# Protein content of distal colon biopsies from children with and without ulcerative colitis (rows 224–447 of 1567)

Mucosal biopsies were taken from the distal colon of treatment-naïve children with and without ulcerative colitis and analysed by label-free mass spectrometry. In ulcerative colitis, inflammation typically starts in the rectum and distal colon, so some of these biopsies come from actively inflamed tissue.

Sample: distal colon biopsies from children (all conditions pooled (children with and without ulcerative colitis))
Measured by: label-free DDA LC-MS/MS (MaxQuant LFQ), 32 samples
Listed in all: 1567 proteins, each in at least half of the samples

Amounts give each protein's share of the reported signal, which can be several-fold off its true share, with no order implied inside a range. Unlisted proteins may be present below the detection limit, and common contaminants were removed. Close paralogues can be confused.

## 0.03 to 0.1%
Symbol,Protein id,Protein
ACAA2,P42765,"3-ketoacyl-CoA thiolase, mitochondrial"
ACADVL,P49748,"Very long-chain specific acyl-CoA dehydrogenase, mitochondrial"
ACO2,Q99798,"Aconitate hydratase, mitochondrial"
ACTN1,P12814,Alpha-actinin-1
ACTR2,P61160,Actin-related protein 2
ACTR3,P61158,Actin-related protein 3
ADH1B,P00325,All-trans-retinol dehydrogenase [NAD(+)] ADH1B
AIFM1,O95831,"Apoptosis-inducing factor 1, mitochondrial"
AK2,P54819,"Adenylate kinase 2, mitochondrial"
AKR1A1,P14550,Aldo-keto reductase family 1 member A1
ALDH9A1,P49189,4-trimethylaminobutyraldehyde dehydrogenase
ANXA11,P50995,Annexin A11
ANXA7,P20073,Annexin A7
AOC3,Q16853,Amine oxidase [copper-containing] 3
ARCN1,P48444,Coatomer subunit delta
ARHGDIA,P52565,Rho GDP-dissociation inhibitor 1
ARHGDIB,P52566,Rho GDP-dissociation inhibitor 2
ARPC1B,O15143,Actin-related protein 2/3 complex subunit 1B
ARPC3,O15145,Actin-related protein 2/3 complex subunit 3
ARPC4,P59998,Actin-related protein 2/3 complex subunit 4
ASS1,P00966,Argininosuccinate synthase
ATP1B1,P05026,Sodium/potassium-transporting ATPase subunit beta-1
ATP2A2,P16615,Sarcoplasmic/endoplasmic reticulum calcium ATPase 2
ATP5F1C,P36542,"ATP synthase F(1) complex subunit gamma, mitochondrial"
ATP5F1EP2/ATP5F1E,Q5VTU8,"ATP synthase subunit epsilon-like protein, mitochondrial"
ATP5PB,P24539,"ATP synthase peripheral stalk subunit b, mitochondrial"
ATP5PD,O75947,"ATP synthase peripheral stalk subunit d, mitochondrial"
ATP5PO,P48047,"ATP synthase peripheral stalk subunit OSCP, mitochondrial"
BCAP31,P51572,B-cell receptor-associated protein 31
C3,P01024,Complement C3
CA1,P00915,Carbonic anhydrase 1
CALD1,Q05682,Caldesmon
CAND1,Q86VP6,Cullin-associated NEDD8-dissociated protein 1
CANX,P27824,Calnexin
CAPG,P40121,Macrophage-capping protein
CAPZA1,P52907,F-actin-capping protein subunit alpha-1
CAPZB,P47756,F-actin-capping protein subunit beta
CAT,P04040,Catalase
CCT2,P78371,T-complex protein 1 subunit beta
CCT3,P49368,T-complex protein 1 subunit gamma
CCT4,P50991,T-complex protein 1 subunit delta
CCT7,Q99832,T-complex protein 1 subunit eta
CCT8,P50990,T-complex protein 1 subunit theta
CD9,P21926,CD9 antigen
CDC42,P60953,Cell division control protein 42 homolog
CKAP4,Q07065,Cytoskeleton-associated protein 4
CKB,P12277,Creatine kinase B-type
CKMT1A,P12532,"Creatine kinase U-type, mitochondrial"
CLC,Q05315,Galectin-10
CLCA4,Q14CN2,Calcium-activated chloride channel regulator 4
CMPK1,P30085,UMP-CMP kinase
CNDP2,Q96KP4,Cytosolic non-specific dipeptidase
COPA,P53621,Coatomer subunit alpha
COPB2,P35606,Coatomer subunit beta'
COTL1,Q14019,Coactosin-like protein
COX4I1,P13073,"Cytochrome c oxidase subunit 4 isoform 1, mitochondrial"
COX6C,P09669,Cytochrome c oxidase subunit 6C
CPA3,P15088,Mast cell carboxypeptidase A
CTNNA1,P35221,Catenin alpha-1
CTNNB1,P35222,Catenin beta-1
CTNND1,O60716,Catenin delta-1
DDOST,P39656,Dolichyl-diphosphooligosaccharide--protein glycosyltransferase 48 kDa subunit
DDX17,Q92841,Probable ATP-dependent RNA helicase DDX17
DHX9,Q08211,ATP-dependent RNA helicase A
DLD,P09622,"Dihydrolipoyl dehydrogenase, mitochondrial"
DPYSL2,Q16555,Dihydropyrimidinase-related protein 2
ECH1,Q13011,"Delta(3,5)-Delta(2,4)-dienoyl-CoA isomerase, mitochondrial"
ECI1,P42126,"Enoyl-CoA delta isomerase 1, mitochondrial"
EEF1D,P29692,Elongation factor 1-delta
EIF3A,Q14152,Eukaryotic translation initiation factor 3 subunit A
EIF4A1,P60842,Eukaryotic initiation factor 4A-I
EIF5A/EIF5A2/EIF5AL1,P63241,Eukaryotic translation initiation factor 5A-1
ELANE,P08246,Neutrophil elastase
EMILIN1,Q9Y6C2,EMILIN-1
EPCAM,P16422,Epithelial cell adhesion molecule
ERP44,Q9BS26,Endoplasmic reticulum resident protein 44
ETFA,P13804,"Electron transfer flavoprotein subunit alpha, mitochondrial"
FABP1,P07148,"Fatty acid-binding protein, liver"
FABP5,Q01469,Fatty acid-binding protein 5
FASN,P49327,Fatty acid synthase
FGB,P02675,Fibrinogen beta chain
FGG,P02679,Fibrinogen gamma chain
FH,P07954,"Fumarate hydratase, mitochondrial"
FN1,P02751,Fibronectin
GFPT1,Q06210,Glutamine--fructose-6-phosphate aminotransferase [isomerizing] 1
GLUD1/GLUD2,P00367,"Glutamate dehydrogenase 1, mitochondrial"
GMDS,O60547,"GDP-mannose 4,6 dehydratase"
GNAI2,P04899,Guanine nucleotide-binding protein G(i) subunit alpha-2
GOT2,P00505,"Aspartate aminotransferase, mitochondrial"
HADH,Q16836,"Hydroxyacyl-coenzyme A dehydrogenase, mitochondrial"
HADHB,P55084,"Trifunctional enzyme subunit beta, mitochondrial"
HDLBP,Q00341,Vigilin
HLA-A,P04439,"HLA class I histocompatibility antigen, A alpha chain"
HNRNPA3,P51991,Heterogeneous nuclear ribonucleoprotein A3
HNRNPD,Q14103,Heterogeneous nuclear ribonucleoprotein D0
HNRNPF,P52597,Heterogeneous nuclear ribonucleoprotein F
HNRNPH1,P31943,Heterogeneous nuclear ribonucleoprotein H
HNRNPL,P14866,Heterogeneous nuclear ribonucleoprotein L
HNRNPR,O43390,Heterogeneous nuclear ribonucleoprotein R
HP1BP3,Q5SSJ5,Heterochromatin protein 1-binding protein 3
HYOU1,Q9Y4L1,Hypoxia up-regulated protein 1
IDH1,O75874,Isocitrate dehydrogenase [NADP] cytoplasmic
IGHM,P01871,Immunoglobulin heavy constant mu
IGKV3-20,P01619,Immunoglobulin kappa variable 3-20
IMMT,Q16891,MICOS complex subunit MIC60
ITGB1,P05556,Integrin beta-1
ITLN1,Q8WWA0,Intelectin-1
JCHAIN,P01591,Immunoglobulin J chain
JUP,P14923,Junction plakoglobin
KHSRP,Q92945,Far upstream element-binding protein 2
KPNB1,Q14974,Importin subunit beta-1
LAP3,P28838,Cytosol aminopeptidase
LMAN1,P49257,Protein ERGIC-53
LMNB2,Q03252,Lamin-B2
LRPPRC,P42704,"Leucine-rich PPR motif-containing protein, mitochondrial"
LUM,P51884,Lumican
LYZ,P61626,Lysozyme C
MACROH2A1,O75367,Core histone macro-H2A.1
MAOA,P21397,Amine oxidase [flavin-containing] A
MT1G,P13640,Metallothionein-1G
MYO1D,O94832,Unconventional myosin-Id
MZB1,Q8WU39,Marginal zone B- and B1-cell-specific protein
NANS,Q9NR45,N-acetylneuraminate-9-phosphate synthase
NME2/NME2P1,P22392,Nucleoside diphosphate kinase B
PA2G4,Q9UQ80,Proliferation-associated protein 2G4
PABPC1,P11940,Polyadenylate-binding protein 1
PARK7,Q99497,Parkinson disease protein 7
PARP1,P09874,Poly [ADP-ribose] polymerase 1
PCBP2,Q15366,Poly(rC)-binding protein 2
PDCD6IP,Q8WUM4,Programmed cell death 6-interacting protein
PDLIM1,O00151,PDZ and LIM domain protein 1
PGD,P52209,"6-phosphogluconate dehydrogenase, decarboxylating"
PGM1,P36871,Phosphoglucomutase-1
PLS1,Q14651,Plastin-1
PRDX3,P30048,"Thioredoxin-dependent peroxide reductase, mitochondrial"
PRDX6,P30041,Peroxiredoxin-6
PRKCSH,P14314,Glucosidase 2 subunit beta
PRKDC,P78527,DNA-dependent protein kinase catalytic subunit
PSMA1,P25786,Proteasome subunit alpha type-1
PSMA3,P25788,Proteasome subunit alpha type-3
PTBP1,P26599,Polypyrimidine tract-binding protein 1
PTMA,P06454,Prothymosin alpha
PYGB,P11216,"Glycogen phosphorylase, brain form"
RAB11B,Q15907,Ras-related protein Rab-11B
RAB1B,Q9H0U4,Ras-related protein Rab-1B
RAB2A,P61019,Ras-related protein Rab-2A
RAB7A,P51149,Ras-related protein Rab-7a
RALY,Q9UKM9,RNA-binding protein Raly
RBMX,P38159,"RNA-binding motif protein, X chromosome"
RHOC,P08134,Rho-related GTP-binding protein RhoC
RPL10,P27635,Large ribosomal subunit protein uL16
RPL10A,P62906,Large ribosomal subunit protein uL1
RPL14,P50914,Large ribosomal subunit protein eL14
RPL15,P61313,Large ribosomal subunit protein eL15
RPL17,P18621,Large ribosomal subunit protein uL22
RPL18A,Q02543,Large ribosomal subunit protein eL20
RPL19,P84098,Large ribosomal subunit protein eL19
RPL22,P35268,Large ribosomal subunit protein eL22
RPL23,P62829,Large ribosomal subunit protein uL14
RPL23A,P62750,Large ribosomal subunit protein uL23
RPL24,P83731,Large ribosomal subunit protein eL24
RPL26/RPL26L1,P61254,Large ribosomal subunit protein uL24
RPL29,P47914,Large ribosomal subunit protein eL29
RPL30,P62888,Large ribosomal subunit protein eL30
RPL31,P62899,Large ribosomal subunit protein eL31
RPL32,P62910,Large ribosomal subunit protein eL32
RPL5,P46777,Large ribosomal subunit protein uL18
RPL8,P62917,Large ribosomal subunit protein uL2
RPLP0/RPLP0P6,P05388,Large ribosomal subunit protein uL10
RPN2,P04844,Dolichyl-diphosphooligosaccharide--protein glycosyltransferase subunit 2
RPS10,P46783,Small ribosomal subunit protein eS10
RPS12,P25398,Small ribosomal subunit protein eS12
RPS14,P62263,Small ribosomal subunit protein uS11
RPS15A,P62244,Small ribosomal subunit protein uS8
RPS16,P62249,Small ribosomal subunit protein uS9
RPS20,P60866,Small ribosomal subunit protein uS10
RPS21,P63220,Small ribosomal subunit protein eS21
RPS23,P62266,Small ribosomal subunit protein uS12
RPS25,P62851,Small ribosomal subunit protein eS25
RPS26/RPS26P11,P62854,Small ribosomal subunit protein eS26
RPS27A,P62979,Ubiquitin-ribosomal protein eS31 fusion protein
RPS29,P62273,Small ribosomal subunit protein uS14
RPS6,P62753,Small ribosomal subunit protein eS6
RPS7,P62081,Small ribosomal subunit protein eS7
RPS8,P62241,Small ribosomal subunit protein eS8
S100A4,P26447,Protein S100-A4
SDHA,P31040,"Succinate dehydrogenase [ubiquinone] flavoprotein subunit, mitochondrial"
SEC22B,O75396,Vesicle-trafficking protein SEC22b
SEPTIN2,Q15019,Septin-2
SEPTIN7,Q16181,Septin-7
SERBP1,Q8NC51,SERPINE1 mRNA-binding protein 1
SERPINB1,P30740,Leukocyte elastase inhibitor
SND1,Q7KZF4,Staphylococcal nuclease domain-containing protein 1
SOD1,P00441,Superoxide dismutase [Cu-Zn]
SPATS2L,Q9NUQ6,SPATS2-like protein
SPTAN1,Q13813,"Spectrin alpha chain, non-erythrocytic 1"
SRI,P30626,Sorcin
SRSF1,Q07955,Serine/arginine-rich splicing factor 1
SRSF2,Q01130,Serine/arginine-rich splicing factor 2
SRSF3,P84103,Serine/arginine-rich splicing factor 3
STIP1,P31948,Stress-induced-phosphoprotein 1
STT3A,P46977,Dolichyl-diphosphooligosaccharide--protein glycosyltransferase subunit STT3A
SUCLG1,P53597,"Succinate--CoA ligase [ADP/GDP-forming] subunit alpha, mitochondrial"
SUCLG2,Q96I99,"Succinate--CoA ligase [GDP-forming] subunit beta, mitochondrial"
TCP1,P17987,T-complex protein 1 subunit alpha
TGM2,P21980,Protein-glutamine gamma-glutamyltransferase 2
TMEM109,Q9BVC6,Voltage-gated monoatomic cation channel TMEM109
TMSB10,P63313,Thymosin beta-10
TMSB4X,P62328,Thymosin beta-4
TPM2,P07951,Tropomyosin beta chain
TPSAB1/TPSB2,Q15661,Tryptase alpha/beta-1
TYMP,P19971,Thymidine phosphorylase
UGDH,O60701,UDP-glucose 6-dehydrogenase
UGP2,Q16851,UTP--glucose-1-phosphate uridylyltransferase
UGT2B17/UGT2B15,O75795,UDP-glucuronosyltransferase 2B17
UQCRC2,P22695,"Cytochrome b-c1 complex subunit 2, mitochondrial"
UQCRFS1/UQCRFS1P1,P47985,"Cytochrome b-c1 complex subunit Rieske, mitochondrial"
VDAC2,P45880,Non-selective voltage-gated ion channel VDAC2
WARS1,P23381,"Tryptophan--tRNA ligase, cytoplasmic"
XRCC5,P13010,X-ray repair cross-complementing protein 5
YWHAG,P61981,14-3-3 protein gamma

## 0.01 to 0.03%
Gene name,Protein id,Name
ETFB,P38117,Electron transfer flavoprotein subunit beta
SEC61B,P60468,Protein transport protein Sec61 subunit beta
YWHAH,Q04917,14-3-3 protein eta